# Importin subunit beta-5 (KAP114), Saccharomyces cerevisiae

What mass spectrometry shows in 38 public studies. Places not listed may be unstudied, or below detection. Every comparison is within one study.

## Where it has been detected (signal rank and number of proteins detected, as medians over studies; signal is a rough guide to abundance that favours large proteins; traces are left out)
- cultured cells | #1900 of 3700 (34 studies, middle half 1600 to 2200)

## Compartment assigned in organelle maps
- cytosol | yeast cells

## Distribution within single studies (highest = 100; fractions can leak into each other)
- fractions of cultured cells: cytosol 100, 12,000 g pellet 9, 3,000 g pellet 9, 6,000 g pellet 9, down to 24,000 g pellet 6

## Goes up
- desiccated and rehydrated soluble fraction vs total lysate, in clarified lysate of Saccharomyces cerevisiae BY4742 cells from log-phase culture: 1.6× (n=3)

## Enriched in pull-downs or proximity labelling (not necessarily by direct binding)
- GFP-Sgt1 pull-down vs GFP alone, at 30 °C, in anti-GFP pull-downs from Saccharomyces cerevisiae cells expressing GFP or GFP-Sgt1: 2.1× (n=4)
- GFP-Sgt1 pull-down vs GFP alone, after heat shock at 42 °C for 30 min, in anti-GFP pull-downs from Saccharomyces cerevisiae cells expressing GFP or GFP-Sgt1: 2.3× (n=4)
- Tom6 wild-type trap-peptide pull-down vs cysteine-blocked control beads, in pull-downs with peptide-coupled SulfoLink beads from cytosolic fractions of Saccharomyces cerevisiae grown on glycerol medium: 3.1× (n=3)